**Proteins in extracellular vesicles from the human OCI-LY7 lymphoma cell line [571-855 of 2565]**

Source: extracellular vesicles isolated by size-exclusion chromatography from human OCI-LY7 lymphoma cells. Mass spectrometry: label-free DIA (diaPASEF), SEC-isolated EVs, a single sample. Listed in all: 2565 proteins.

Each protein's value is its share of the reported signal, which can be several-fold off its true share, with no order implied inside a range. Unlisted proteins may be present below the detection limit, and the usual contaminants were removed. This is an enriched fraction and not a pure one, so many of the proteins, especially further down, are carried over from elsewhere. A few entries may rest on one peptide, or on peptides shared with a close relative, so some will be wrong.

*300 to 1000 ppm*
AASDHPPT (L-aminoadipate-semialdehyde dehydrogenase-phosphopantetheinyl transferase): annotated in: cytoplasm and cytosol; ALDOC (Fructose-bisphosphate aldolase C); BANF1 (Barrier-to-autointegration factor): annotated in: nucleus and chromosome; BPNT1 (3'(2'),5'-bisphosphate nucleotidase 1); BSG (Basigin): annotated in: melanosome and cell membrane; BTK (Tyrosine-protein kinase BTK): annotated in: cytoplasm and cell membrane; CD74 (HLA class II histocompatibility antigen gamma chain): annotated in: cell membrane and endoplasmic reticulum; COTL1 (Coactosin-like protein): annotated in: cytoplasm and cytoskeleton; CUL2 (Cullin-2): annotated in: nucleus.
DUT (Deoxyuridine 5'-triphosphate nucleotidohydrolase, mitochondrial): annotated in: nucleus and mitochondrion; ETF1 (Eukaryotic peptide chain release factor subunit 1): annotated in: cytoplasm; FAT4 (Protocadherin Fat 4): annotated in: membrane; FCRLA (Fc receptor-like A): annotated in: cytoplasm; GFUS (GDP-L-fucose synthase); HINT1 (Adenosine 5'-monophosphoramidase HINT1): annotated in: cytoplasm and nucleus; IL36G (Interleukin-36 gamma): annotated in: cytoplasm and secreted; ITGB1 (Integrin beta-1): annotated in: cell membrane and cell projection; KIF14 (Kinesin-like protein KIF14): annotated in: nucleus and cytoplasm.
LSM2 (U6 snRNA-associated Sm-like protein LSm2): annotated in: nucleus; MCM7 (DNA replication licensing factor MCM7): annotated in: nucleus and chromosome; MYO6 (Unconventional myosin-VI): annotated in: Golgi and nucleus; NCSTN (Nicastrin): annotated in: membrane and cytoplasmic vesicle membrane; PAPOLA (Poly(A) polymerase alpha): annotated in: cytoplasm and nucleus; PECAM1 (Platelet endothelial cell adhesion molecule): annotated in: cell membrane and membrane raft; PPP1R2 (Protein phosphatase inhibitor 2); PSME1 (Proteasome activator complex subunit 1); PSPH (Phosphoserine phosphatase): annotated in: cytoplasm and cytosol.
RCC2 (Protein RCC2): annotated in: nucleus and nucleolus; ROBO2 (Roundabout homolog 2): annotated in: membrane; RRBP1 (Ribosome-binding protein 1): annotated in: endoplasmic reticulum; SEPTIN6 (Septin-6): annotated in: cytoplasm and cytoskeleton; SNRPD2 (Small nuclear ribonucleoprotein Sm D2): annotated in: cytoplasm and cytosol; SRP9 (Signal recognition particle 9 kDa protein): annotated in: cytoplasm.

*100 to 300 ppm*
ABCE1 (ATP-binding cassette sub-family E member 1): annotated in: cytoplasm and mitochondrion; ABCF1 (ATP-binding cassette sub-family F member 1): annotated in: cytoplasm and nucleus; ACADM (Medium-chain specific acyl-CoA dehydrogenase, mitochondrial): annotated in: mitochondrion; ACAT2 (Acetyl-CoA acetyltransferase, cytosolic): annotated in: cytoplasm and cytosol; ACHE (Acetylcholinesterase): annotated in: synapse and secreted; ACTC1/ACTA1 (Actin, alpha cardiac muscle 1): annotated in: cytoplasm and cytoskeleton; ACTG1 (Actin, cytoplasmic 2): annotated in: cytoplasm and cytoskeleton; ACTR1A (Alpha-centractin): annotated in: cytoplasm and cytoskeleton; ACYP1 (Acylphosphatase-1); ADA (Adenosine deaminase): annotated in: cell membrane and cell junction; ADI1 (Acireductone dioxygenase): annotated in: cytoplasm and nucleus; ADRM1 (Proteasomal ubiquitin receptor ADRM1): annotated in: cytoplasm and nucleus; AGL (Glycogen debranching enzyme): annotated in: cytoplasm; AK2 (Adenylate kinase 2, mitochondrial): annotated in: mitochondrion; AKR1A1 (Aldo-keto reductase family 1 member A1): annotated in: cytoplasm and cytosol; ALCAM (CD166 antigen): annotated in: cell membrane and cell projection; ALDH16A1 (Aldehyde dehydrogenase family 16 member A1); ALOXE3 (Hydroperoxide isomerase ALOXE3): annotated in: cytoplasm; ALS2CL (ALS2 C-terminal-like protein): annotated in: cytoplasm; AMY1B/AMY1C/AMY1A (Alpha-amylase 1B): annotated in: secreted; AP2A2 (AP-2 complex subunit alpha-2): annotated in: cell membrane and membrane; APBB1IP (Amyloid beta A4 precursor protein-binding family B member 1-interacting protein): annotated in: cell membrane and cell projection; API5 (Apoptosis inhibitor 5): annotated in: nucleus and cytoplasm; ARG1 (Arginase-1): annotated in: cytoplasm and cytoplasmic granule; ARL6IP5 (PRA1 family protein 3): annotated in: endoplasmic reticulum and cell membrane; ARPC3 (Actin-related protein 2/3 complex subunit 3): annotated in: cytoplasm and cytoskeleton; ATP1A3 (Sodium/potassium-transporting ATPase subunit alpha-3): annotated in: cell membrane; ATP5F1A (ATP synthase F(1) complex subunit alpha, mitochondrial): annotated in: mitochondrion and cell membrane; ATP6V1B2 (V-type proton ATPase subunit B, brain isoform): annotated in: apical cell membrane and melanosome.
ATP6V1H (V-type proton ATPase subunit H): annotated in: cytoplasmic vesicle and clathrin-coated vesicle membrane; AURKB (Aurora kinase B): annotated in: nucleus and chromosome; AZGP1 (Zinc-alpha-2-glycoprotein): annotated in: secreted; BASP1 (Brain acid soluble protein 1): annotated in: cell membrane and cell projection; BCAT1 (Branched-chain-amino-acid aminotransferase, cytosolic): annotated in: cytoplasm; BGN (Biglycan): annotated in: secreted and extracellular space; BLMH (Bleomycin hydrolase): annotated in: cytoplasm and cytoplasmic granule; BUB3 (Mitotic checkpoint protein BUB3): annotated in: nucleus and chromosome; CAMP (Cathelicidin antimicrobial peptide): annotated in: secreted and vesicle; CAPN5 (Calpain-5); CAPRIN1 (Caprin-1): annotated in: cytoplasm and cytoplasmic ribonucleoprotein granule; CAPZA1 (F-actin-capping protein subunit alpha-1): annotated in: cytoplasm and cytoskeleton; CAPZA2 (F-actin-capping protein subunit alpha-2); CCAR2 (Cell cycle and apoptosis regulator protein 2): annotated in: nucleus and cytoplasm; CD44 (CD44 antigen): annotated in: cell membrane and cell projection; CD70 (CD70 antigen): annotated in: cell membrane; CEP55 (Centrosomal protein of 55 kDa): annotated in: cytoplasm and cytoskeleton; CHMP2A (Charged multivesicular body protein 2a): annotated in: late endosome membrane and nucleus; CILP2 (Cartilage intermediate layer protein 2): annotated in: secreted and extracellular space; CIT (Citron Rho-interacting kinase): annotated in: cytoplasm; CLEC11A (C-type lectin domain family 11 member A): annotated in: cytoplasm and secreted; CNDP2 (Cytosolic non-specific dipeptidase): annotated in: cytoplasm; CNN2 (Calponin-2); COL2A1 (Collagen alpha-1(II) chain): annotated in: secreted and extracellular space; COPB2 (Coatomer subunit beta'): annotated in: cytoplasm and cytosol; COPE (Coatomer subunit epsilon): annotated in: cytoplasm and Golgi; COPS8 (COP9 signalosome complex subunit 8): annotated in: cytoplasm and nucleus; CORO1A (Coronin-1A): annotated in: cytoplasm and cytoskeleton; CORO7 (Coronin-7): annotated in: Golgi and cytoplasmic vesicle.
CPSF6 (Cleavage and polyadenylation specificity factor subunit 6): annotated in: nucleus and nucleoplasm; CTPS1 (CTP synthase 1): annotated in: cytoplasm and cytosol; CYRIA (CYFIP-related Rac1 interactor A): annotated in: membrane; DBNL (Drebrin-like protein): annotated in: cytoplasm and cytoskeleton; DCUN1D1 (DCN1-like protein 1): annotated in: nucleus and cytoplasm; DDB1 (DNA damage-binding protein 1): annotated in: cytoplasm and nucleus; DDX1 (ATP-dependent RNA helicase DDX1): annotated in: nucleus and cytoplasm; DDX17 (Probable ATP-dependent RNA helicase DDX17): annotated in: nucleus and nucleolus; DDX19A (ATP-dependent RNA helicase DDX19A): annotated in: cytoplasm and nucleus; DEK (Protein DEK): annotated in: nucleus; DHX15 (ATP-dependent RNA helicase DHX15): annotated in: nucleus and nucleolus; DNAJC8 (DnaJ homolog subfamily C member 8): annotated in: nucleus; DNAJC9 (DnaJ homolog subfamily C member 9): annotated in: nucleus and cytoplasm; DNPH1 (5-hydroxymethyl-dUMP N-hydrolase): annotated in: cytoplasm and nucleus; DOCK8 (Dedicator of cytokinesis protein 8): annotated in: cytoplasm and cell membrane; ECM1 (Extracellular matrix protein 1): annotated in: secreted and extracellular space; EEF1E1 (Eukaryotic translation elongation factor 1 epsilon-1): annotated in: cytoplasm and cytosol; EFTUD2 (116 kDa U5 small nuclear ribonucleoprotein component): annotated in: nucleus; EIF4E2 (Eukaryotic translation initiation factor 4E type 2): annotated in: cytoplasm and p-body; EML4 (Echinoderm microtubule-associated protein-like 4): annotated in: cytoplasm and cytoskeleton; ENAH (Protein enabled homolog): annotated in: cytoplasm and cytoskeleton; ENOPH1 (Enolase-phosphatase E1): annotated in: cytoplasm and nucleus; ENPP4 (Bis(5'-adenosyl)-triphosphatase ENPP4): annotated in: cell membrane; FARSB (Phenylalanine--tRNA ligase beta subunit): annotated in: cytoplasm; FAT1 (Protocadherin Fat 1): annotated in: cell membrane and nucleus; FH (Fumarate hydratase, mitochondrial): annotated in: mitochondrion and cytoplasm; FIBP (Acidic fibroblast growth factor intracellular-binding protein): annotated in: nucleus and endomembrane system; FKBP3 (Peptidyl-prolyl cis-trans isomerase FKBP3): annotated in: nucleus; FLOT1 (Flotillin-1): annotated in: cell membrane and endosome.
FUBP1 (Far upstream element-binding protein 1): annotated in: nucleus; GAPVD1 (GTPase-activating protein and VPS9 domain-containing protein 1): annotated in: membrane and endosome; GART (Trifunctional purine biosynthetic protein adenosine-3); GBE1 (1,4-alpha-glucan-branching enzyme); GDI1 (Rab GDP dissociation inhibitor alpha): annotated in: cytoplasm and Golgi; GLG1 (Golgi apparatus protein 1): annotated in: Golgi and cytoplasm; GLO1 (Lactoylglutathione lyase); GMPPA (Mannose-1-phosphate guanylyltransferase regulatory subunit alpha): annotated in: cytoplasm; GMPS (GMP synthase [glutamine-hydrolyzing]): annotated in: cytoplasm and cytosol; GNAS (Guanine nucleotide-binding protein G(s) subunit alpha isoforms short): annotated in: cell membrane; GOT2 (Aspartate aminotransferase, mitochondrial): annotated in: mitochondrion and cell membrane; GSDMA (Gasdermin-A): annotated in: cytoplasm and perinuclear region; HAT1 (Histone acetyltransferase type B catalytic subunit): annotated in: nucleus and mitochondrion; HCFC1 (Host cell factor 1): annotated in: cytoplasm and nucleus; HLA-DOB (HLA class II histocompatibility antigen, DO beta chain): annotated in: endosome membrane and lysosome; HMCN2 (Hemicentin-2): annotated in: secreted and extracellular space; HMGB2 (High mobility group protein B2): annotated in: nucleus and chromosome; HMGCS1 (Hydroxymethylglutaryl-CoA synthase, cytoplasmic): annotated in: cytoplasm; HNRNPAB (Heterogeneous nuclear ribonucleoprotein A/B): annotated in: nucleus and cytoplasm; HNRNPF (Heterogeneous nuclear ribonucleoprotein F): annotated in: nucleus and nucleoplasm; HNRNPU (Heterogeneous nuclear ribonucleoprotein U): annotated in: nucleus and chromosome; HS2ST1 (Heparan sulfate 2-O-sulfotransferase 1): annotated in: Golgi; HSPA4L (Heat shock 70 kDa protein 4L): annotated in: cytoplasm and nucleus; HYOU1 (Hypoxia up-regulated protein 1): annotated in: endoplasmic reticulum; IDE (Insulin-degrading enzyme): annotated in: cytoplasm and cytosol; IGF2BP3 (Insulin-like growth factor 2 mRNA-binding protein 3): annotated in: nucleus and cytoplasm; IPO5 (Importin-5): annotated in: cytoplasm and nucleus; IQSEC1 (IQ motif and SEC7 domain-containing protein 1): annotated in: cytoplasm and nucleus; ITGB2 (Integrin beta-2): annotated in: cell membrane and membrane raft.
ITPA (Inosine triphosphate pyrophosphatase): annotated in: cytoplasm; JUP (Junction plakoglobin): annotated in: cell junction and adherens junction; KDM1A (Lysine-specific histone demethylase 1A): annotated in: nucleus and chromosome; KIF4B (Chromosome-associated kinesin KIF4B): annotated in: nucleus and cytoplasm; KLC2 (Kinesin light chain 2): annotated in: cytoplasm and cytoskeleton; KPNA2 (Importin subunit alpha-1): annotated in: cytoplasm and nucleus; KPNA4 (Importin subunit alpha-3): annotated in: cytoplasm and nucleus; LAMA2 (Laminin subunit alpha-2): annotated in: secreted and extracellular space; LAMP1 (Lysosome-associated membrane glycoprotein 1): annotated in: lysosome and endosome membrane; LAMTOR1 (Ragulator complex protein LAMTOR1): annotated in: lysosome and late endosome membrane; LAMTOR2 (Ragulator complex protein LAMTOR2): annotated in: late endosome membrane and lysosome; LYPLA1 (Acyl-protein thioesterase 1): annotated in: cytoplasm and cell membrane; MAGOH (Protein mago nashi homolog): annotated in: nucleus and cytoplasm; MAMDC2 (MAM domain-containing protein 2): annotated in: secreted and extracellular space; MAP4K4 (Mitogen-activated protein kinase kinase kinase kinase 4): annotated in: cytoplasm; MCM2 (DNA replication licensing factor MCM2): annotated in: nucleus and chromosome; MCM5 (DNA replication licensing factor MCM5): annotated in: nucleus and chromosome; MMRN1 (Multimerin-1): annotated in: secreted; MPI (Mannose-6-phosphate isomerase): annotated in: cytoplasm; MPST (3-mercaptopyruvate sulfurtransferase): annotated in: cytoplasm and mitochondrion; MRTO4 (mRNA turnover protein 4 homolog): annotated in: nucleus and nucleolus; MTAP (S-methyl-5'-thioadenosine phosphorylase): annotated in: cytoplasm and nucleus; MTREX (Exosome RNA helicase MTR4): annotated in: nucleus and nucleoplasm; MYCBP (c-Myc-binding protein): annotated in: cytoplasm and nucleus; MYL12B/MYL12A (Myosin regulatory light chain 12B); MYL6 (Myosin light polypeptide 6); MYO1C (Unconventional myosin-Ic): annotated in: cytoplasm and nucleus; MYO1G (Unconventional myosin-Ig): annotated in: cell membrane and cell projection; MZB1 (Marginal zone B- and B1-cell-specific protein): annotated in: endoplasmic reticulum and secreted.
NAE1 (NEDD8-activating enzyme E1 regulatory subunit): annotated in: cell membrane; NASP (Nuclear autoantigenic sperm protein): annotated in: cytoplasm and nucleus; NAXE (NAD(P)H-hydrate epimerase): annotated in: mitochondrion and secreted; NBR1 (Next to BRCA1 gene 1 protein): annotated in: cytoplasm and cytoplasmic vesicle; NCAPG (Condensin complex subunit 3): annotated in: nucleus and cytoplasm; NCF1 (Neutrophil cytosol factor 1): annotated in: cytoplasm and cytosol; NCS1 (Neuronal calcium sensor 1): annotated in: Golgi and postsynaptic density; NDRG3 (Protein NDRG3); NF2 (Merlin): annotated in: cell projection and filopodium membrane; NIT1 (Deaminated glutathione amidase): annotated in: mitochondrion and cytoplasm; NME3 (Nucleoside diphosphate kinase 3): annotated in: mitochondrion and cytoplasm; NOSTRIN (Nostrin): annotated in: cell membrane and cytoplasmic vesicle; NRBP1 (Nuclear receptor-binding protein): annotated in: cytoplasm and cell cortex; NT5DC1 (5'-nucleotidase domain-containing protein 1); NUMA1 (Nuclear mitotic apparatus protein 1): annotated in: nucleus and nucleoplasm; ORM1/ORM2 (Alpha-1-acid glycoprotein 1): annotated in: secreted; OSGEP (tRNA N6-adenosine threonylcarbamoyltransferase): annotated in: cytoplasm and nucleus; OSMR (Oncostatin-M-specific receptor subunit beta): annotated in: membrane; OTUB1 (Ubiquitin thioesterase OTUB1): annotated in: cytoplasm; PANK4 (4'-phosphopantetheine phosphatase): annotated in: cytoplasm; PCMT1 (Protein-L-isoaspartate(D-aspartate) O-methyltransferase): annotated in: cytoplasm and cytosol; PCNA (Proliferating cell nuclear antigen): annotated in: nucleus; PCYOX1L (Prenylcysteine oxidase 1-like): annotated in: secreted; PDIA3 (Protein disulfide-isomerase A3): annotated in: endoplasmic reticulum and melanosome; PDIA6 (Protein disulfide-isomerase A6): annotated in: endoplasmic reticulum and cell membrane; PFDN1 (Prefoldin subunit 1); PFDN4 (Prefoldin subunit 4): annotated in: nucleus and cytoplasm; PFDN5 (Prefoldin subunit 5): annotated in: nucleus and cytoplasm; PKHD1L1 (Fibrocystin-L): annotated in: membrane and cell projection.
PLVAP (Plasmalemma vesicle-associated protein): annotated in: cell membrane and membrane; PPIA (Peptidyl-prolyl cis-trans isomerase A): annotated in: cytoplasm and secreted; PPP2R5C (Serine/threonine-protein phosphatase 2A 56 kDa regulatory subunit gamma isoform): annotated in: nucleus and chromosome; PPP3CB/PPP3CA (Serine/threonine-protein phosphatase 2B catalytic subunit beta isoform): annotated in: cytoplasm; PPP4R3A (Serine/threonine-protein phosphatase 4 regulatory subunit 3A): annotated in: cytoplasm and cytoskeleton; PRKAR1A (cAMP-dependent protein kinase type I-alpha regulatory subunit): annotated in: cell membrane; PRKAR2B (cAMP-dependent protein kinase type II-beta regulatory subunit): annotated in: cytoplasm and cell membrane; PRKCA (Protein kinase C alpha type): annotated in: cytoplasm and cell membrane; PRMT1 (Protein arginine N-methyltransferase 1): annotated in: nucleus and nucleoplasm; PSMA3 (Proteasome subunit alpha type-3): annotated in: cytoplasm and nucleus; PSMA5 (Proteasome subunit alpha type-5): annotated in: cytoplasm and nucleus; PSMB4 (Proteasome subunit beta type-4): annotated in: cytoplasm and nucleus; PSMB5 (Proteasome subunit beta type-5): annotated in: cytoplasm and nucleus; PSMD11 (26S proteasome non-ATPase regulatory subunit 11): annotated in: nucleus and cytoplasm; PSMD3 (26S proteasome non-ATPase regulatory subunit 3); PTGR2 (Prostaglandin reductase 2): annotated in: cytoplasm; PTPN11 (Tyrosine-protein phosphatase non-receptor type 11): annotated in: cytoplasm and nucleus; PWP1 (Periodic tryptophan protein 1 homolog): annotated in: nucleus and nucleolus; RAB1A (Ras-related protein Rab-1A): annotated in: Golgi and endoplasmic reticulum; RABL6 (Rab-like protein 6): annotated in: cytoplasm and nucleus; RBBP4 (Histone-binding protein RBBP4): annotated in: nucleus and chromosome; RCC1 (Regulator of chromosome condensation): annotated in: nucleus and chromosome; RELCH (RAB11-binding protein RELCH): annotated in: recycling endosome and Golgi; RFTN1 (Raftlin): annotated in: cell membrane and cytoplasm; RNPEP (Aminopeptidase B): annotated in: secreted; ROCK1 (Rho-associated protein kinase 1): annotated in: cytoplasm and cytoskeleton; RPL30 (Large ribosomal subunit protein eL30): annotated in: cytoplasm; RPL6 (Large ribosomal subunit protein eL6): annotated in: cytoplasm and cytosol; RPL8 (Large ribosomal subunit protein uL2): annotated in: cytoplasm.
RPS12 (Small ribosomal subunit protein eS12): annotated in: cytoplasm and nucleus; RPS15A (Small ribosomal subunit protein uS8): annotated in: cytoplasm and nucleus; RPS28 (Small ribosomal subunit protein eS28): annotated in: cytoplasm and cytosol; RRM1 (Ribonucleoside-diphosphate reductase large subunit): annotated in: cytoplasm; SCARB1 (Scavenger receptor class B member 1): annotated in: cell membrane and membrane; SEC24D (Protein transport protein Sec24D): annotated in: cytoplasmic vesicle and copii-coated vesicle membrane; SEPTIN1 (Septin-1): annotated in: cytoplasm and cytoskeleton; SEPTIN11 (Septin-11): annotated in: cytoplasm and cytoskeleton; SERPINB7 (Serpin B7): annotated in: cytoplasm; SETSIP/SET (Protein SETSIP): annotated in: cytoplasm and nucleus; SF1 (Splicing factor 1): annotated in: nucleus; SF3A1 (Splicing factor 3A subunit 1): annotated in: nucleus; SF3A2 (Splicing factor 3A subunit 2): annotated in: nucleus; SHBG (Sex hormone-binding globulin): annotated in: secreted; SLC44A1 (Choline transporter-like protein 1): annotated in: cell membrane and mitochondrion; SLC5A3 (Sodium/myo-inositol cotransporter): annotated in: apical cell membrane and basolateral cell membrane; SMARCA4 (SWI/SNF-related matrix-associated actin-dependent regulator of chromatin subfamily A member 4): annotated in: nucleus; SNRPB/SNRPN (Small nuclear ribonucleoprotein-associated proteins B and B'): annotated in: cytoplasm and cytosol; SNRPF (Small nuclear ribonucleoprotein F): annotated in: cytoplasm and cytosol; STRAP (Serine-threonine kinase receptor-associated protein): annotated in: cytoplasm and nucleus; STRN (Striatin): annotated in: cytoplasm and membrane; STXBP2 (Syntaxin-binding protein 2); SWAP70 (Switch-associated protein 70): annotated in: cytoplasm and cell membrane; TARS1 (Threonine--tRNA ligase 1, cytoplasmic): annotated in: cytoplasm; TBCA (Tubulin-specific chaperone A): annotated in: cytoplasm and cytoskeleton; TEX10 (Testis-expressed protein 10): annotated in: nucleus and nucleoplasm; TGFB1 (Transforming growth factor beta-1 proprotein): annotated in: secreted and extracellular space; THOP1 (Thimet oligopeptidase): annotated in: cytoplasm; TMPO (Lamina-associated polypeptide 2, isoform alpha): annotated in: nucleus and chromosome.
TNN (Tenascin-N): annotated in: secreted and extracellular space; TPR (Nucleoprotein TPR): annotated in: nucleus and nuclear pore complex; TRA2A (Transformer-2 protein homolog alpha): annotated in: nucleus; TTC27 (Tetratricopeptide repeat protein 27); TUBB6 (Tubulin beta-6 chain): annotated in: cytoplasm and cytoskeleton; TWF2 (Twinfilin-2): annotated in: cytoplasm and cytoskeleton; TXNDC5 (Thioredoxin domain-containing protein 5): annotated in: endoplasmic reticulum; TXNRD1 (Thioredoxin reductase 1, cytoplasmic): annotated in: cytoplasm and nucleus; UBR4 (E3 ubiquitin-protein ligase UBR4): annotated in: cytoplasm and cytoskeleton; UNC119 (Protein unc-119 homolog A): annotated in: cytoplasm and cytoskeleton; UPF1 (Regulator of nonsense transcripts 1): annotated in: cytoplasm and p-body; USP17L7 (Inactive ubiquitin carboxyl-terminal hydrolase 17-like protein 7): annotated in: nucleus and endoplasmic reticulum; USP7 (Ubiquitin carboxyl-terminal hydrolase 7): annotated in: nucleus and cytoplasm; VCL (Vinculin): annotated in: cell membrane and cell junction; VPS29 (Vacuolar protein sorting-associated protein 29): annotated in: cytoplasm and membrane; WAS (Actin nucleation-promoting factor WAS): annotated in: cytoplasm and cytoskeleton; WDR26 (WD repeat-containing protein 26): annotated in: cytoplasm and nucleus; YWHAE (14-3-3 protein epsilon): annotated in: nucleus and cytoplasm; ZCCHC8 (Zinc finger CCHC domain-containing protein 8): annotated in: nucleus and nucleoplasm; ZDHHC5 (Palmitoyltransferase ZDHHC5): annotated in: cell membrane and synapse.